VIT_13s0064g00170 Ribosomal protein in Vitis vinifera

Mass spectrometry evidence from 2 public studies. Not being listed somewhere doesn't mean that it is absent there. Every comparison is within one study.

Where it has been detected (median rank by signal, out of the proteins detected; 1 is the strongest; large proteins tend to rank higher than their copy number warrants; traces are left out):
* leaf: rank 200 of 2900 (1 study)
* leaf (Vitis vinifera with Grapevine red blotch virus): rank 210 of 3000 (1 study)
* young leaf (Vitis vinifera with Grapevine red blotch virus): rank 330 of 2400 (1 study)
* young leaf: rank 340 of 2400 (1 study)
* leaf petiole (Vitis vinifera with Grapevine red blotch virus): rank 1200 of 4000 (1 study)
* leaf petiole: rank 1200 of 3900 (1 study)
* berry mesocarp: rank 940 of 1400 (1 study)

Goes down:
* veraison vs pre-veraison — berry mesocarp of Niagara Rosada grapevine — 6.1× (n=3)
* post-veraison vs pre-veraison — berry mesocarp of Niagara Rosada grapevine — quantified only in Pre-veraison (n=3)